# Venom proteome of Ashe's spitting cobra (Naja ashei)

Venom pooled from several Ashe's spitting cobras, an East African species of the Afronaja subgenus, was digested in solution and measured by label-free mass spectrometry. Because peptides were searched against sequences from all snakes, protein names refer to homologues from other species where no sequence from this cobra exists. Spitting cobra venoms are known for tissue-damaging cytotoxins that act together with phospholipase A2.

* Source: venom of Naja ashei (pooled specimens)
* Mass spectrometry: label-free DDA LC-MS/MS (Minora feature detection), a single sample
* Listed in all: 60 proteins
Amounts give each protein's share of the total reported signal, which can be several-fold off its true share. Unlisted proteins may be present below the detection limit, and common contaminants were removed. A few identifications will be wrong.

| rank | gene or accession | name | share (ppm) |
| --- | --- | --- | --- |
| 1 | P01468 | Cytotoxin 1 | 270000 |
| 2 | P01456 | Cytotoxin 1 | 260000 |
| 3 | P00605 | Phospholipase A2 'basic' | 140000 |
| 4 | P25517 | Cytotoxin 5 | 68000 |
| 5 | P01452 | Cytotoxin 4 | 64000 |
| 6 | P01469 | Cytotoxin 2 | 48000 |
| 7 | P00603 | Basic phospholipase A2 CM-II | 44000 |
| 8 | P01470 | Cytotoxin 3 | 28000 |
| 9 | P01400 | Weak toxin S4C11 | 6500 |
| 10 | P61899 | Venom nerve growth factor | 5600 |
| 11 | Q9PVK7 | Zinc metalloproteinase-disintegrin-like cobrin | 5200 |
| 12 | P07525 | Cytotoxin 5 | 4500 |
| 13 | P0DQQ1 | Long neurotoxin Tx-NM2 | 4200 |
| 14 | P0DSN1 | Naniproin | 3000 |
| 15 | Q5YF89 | Venom nerve growth factor 2 | 3000 |
| 16 | P01399 | Weak toxin CM-13b | 2900 |
| 17 | Q10749 | Snake venom metalloproteinase-disintegrin-like mocarhagin | 2100 |
| 18 | P00986 | Kunitz-type serine protease inhibitor 2 | 2000 |
| 19 | Q91132 | Cobra venom factor | 2000 |
| 20 | A0A8C6X9A7 | Endonuclease domain-containing 1 protein | 1700 |
| 21 | P01432 | Short neurotoxin 3 | 990 |
| 22 | A0A8C6XIZ9 | Uncharacterized protein | 710 |
| 23 | P01474 | Cytotoxin homolog 2 | 680 |
| 24 | A0A8C6V9N4 | L-amino-acid oxidase | 600 |
| 25 | Q7T1K6 | Cysteine-rich venom protein natrin-1 | 510 |
| 26 | A0A8C6Y1Y2 | ShKT domain-containing protein | 450 |
| 27 | P0DL15 | Cysteine-rich venom protein annuliferin-b | 450 |
| 28 | D5LMJ3 | Zinc metalloproteinase-disintegrin-like atrase-A | 360 |
| 29 | A0A2D0TC04 | Venom phosphodiesterase | 300 |
| 30 | TNFRSF11B | TNF receptor superfamily member 11b | 300 |
| 31 | A0A8C6XGV8 | Uncharacterized protein | 130 |
| 32 | P01401 | Weak toxin CM-11 | 120 |
| 33 | A0A2I4HXH5 | Snake venom 5'-nucleotidase | 120 |
| 34 | A0A8C6VSX0 | Ig-like domain-containing protein | 80 |
| 35 | Q92084 | Neutral phospholipase A2 muscarinic inhibitor | 79 |
| 36 | P83345 | Cytotoxin sagitoxin | 78 |
| 37 | A0A8C6XIQ9 | Uncharacterized protein | 71 |
| 38 | P00601 | Acidic phospholipase A2 DE-III | 63 |
| 39 | D3TTC1 | Zinc metalloproteinase-disintegrin-like kaouthiagin-like | 60 |
| 40 | A0A8C6XYH4 | Glutathione peroxidase | 55 |
| 41 | A0A8C6YFU2 | C-type lectin domain-containing protein | 52 |
| 42 | IGHM | Immunoglobulin heavy constant mu | 50 |
| 43 | A0A8C7DVT3 | 5'-nucleotidase | 49 |
| 44 | A0A8C7E4F1 | Uncharacterized protein | 47 |
| 45 | A0A8C7DXB0 | Complement C3 | 38 |
| 46 | A0A8C7E4H5 | Complement C3 | 37 |
| 47 | DNASE2 | Deoxyribonuclease 2, lysosomal | 20 |
| 48 | A0A8C6Y103 | Ig-like domain-containing protein | 19 |
| 49 | P00602 | Acidic phospholipase A2 CM-I | 15 |
| 50 | CBLIF | Cobalamin binding intrinsic factor | 11 |
| 51 | A0A8C6X8U0 | Albumin domain-containing protein | 11 |
| 52 | A0A8C6X343 | UPAR/Ly6 domain-containing protein | 8.5 |
| 53 | MANF | Mesencephalic astrocyte derived neurotrophic factor | 8.1 |
| 54 | P01451 | Cytotoxin 1 | 6.7 |
| 55 | A0A8C6Y6B8 | Peptidase S1 domain-containing protein | 5.8 |
| 56 | P80245 | Cytotoxin 6 | 4.2 |
| 57 | ACHE | Acetylcholinesterase (Cartwright blood group) | 3.8 |
| 58 | P86540 | Cytotoxin 8 | 1 |
| 59 | P01442 | Cytotoxin 2 | 0.99 |
| 60 | C3 | Complement C3 | 0.85 |

Cytotoxin homologues lead the list, followed by basic phospholipase A2 enzymes, a pairing thought to underlie the local tissue necrosis caused by spitting cobras. Neurotoxins are present only at low levels.